**Lipids in urine from healthy human adults, reversed-phase LC-MS negative mode**

Urine from healthy adults served as the reference group in a study of glomerular kidney diseases. Lipids were measured by reversed-phase LC coupled to a quadrupole time-of-flight mass spectrometer, using negative-mode electrospray. Negative mode favours free fatty acids and anionic or ethanolamine-containing phospholipids.

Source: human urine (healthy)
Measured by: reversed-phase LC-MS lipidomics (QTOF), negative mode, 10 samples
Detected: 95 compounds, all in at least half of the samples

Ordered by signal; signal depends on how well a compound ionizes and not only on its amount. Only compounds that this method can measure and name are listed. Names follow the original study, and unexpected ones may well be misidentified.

FA 18:1; PE P-36:4 or PE O-36:5; SM 34:1;O2; PE P-38:4 or PE O-38:5; PE 36:3; Cer 34:0;O2; SM 40:1;O2; SM 42:1;O2; FA 16:1; PE 38:4; PE O-34:2 or PE P-34:1; PC 34:1; FA 18:2; PE 34:1; SM 42:2;O2; PE 44:3.
SM 38:1;O2; PE 36:2; SM 41:1;O2; PC 40:6; PC 34:2; PC 36:2; PE O-38:6; PI 38:4; SM 42:3;O2; PC P-42:5 or PC O-42:6; PE 40:8; Cer 34:1;O2; PE O-36:2 or PE P-36:1; Cer 33:1;O2; PE 34:2; GlcCer 40:1;O2.
PE O-34:2; PE O-36:3; GlcCer 42:1;O2; FA 22:6; PE 38:7; PE O-40:7; Cer 36:1;O2; Cer 42:1;O2; PE 36:4; PE O-38:3; PC 36:4; Cer 40:1;O2; PC 36:3; SM 40:2;O2; SM 32:1;O2; SM 42:0;O2.
PC 34:4; GlcCer 38:1;O2; Cer 42:2; PC 38:4; SM 38:0;O2; PC 36:1; GlcCer 41:1;O2; Cer 44:1;O2; SM 39:1;O2; SM 34:2;O2; SM 33:1;O2; SM 36:2;O2; LPE 20:4; PC P-36:4 or PC O-36:5 or SM 36:1;O2; PC 38:3; Cer 38:1.
Cer 42:0;O2; PC 32:2; Cer 41:1;O2; PE 38:6; Cer 42:2;O2; PI 36:2; FA 20:4; SM 34:0; LPC 18:0; GlcCer 42:2; SM 38:2;O2; SM 42:2; FA 20:5; PI 34:2; PI 36:4; PG 40:8.
PC P-36:3 or PC O-36:4; PC 38:5; LPC 16:0; Cer 34:2;O2; Cer 40:2;O2; PC 38:6; FA 22:4; PC 34:3; PC 32:0; PC P-38:4 or PC O-38:5; LPE 16:0; PC 36:5; LPC 18:1; PE 32:1; LPC 18:2.

Free oleic acid (FA 18:1) and ethanolamine plasmalogens (PE P-36:4 or O-36:5, PE P-38:4 or O-38:5) rank high. Sphingomyelins, ceramides and glucosylceramides are also well represented, consistent with membrane lipids shed from urinary tract cells and vesicles.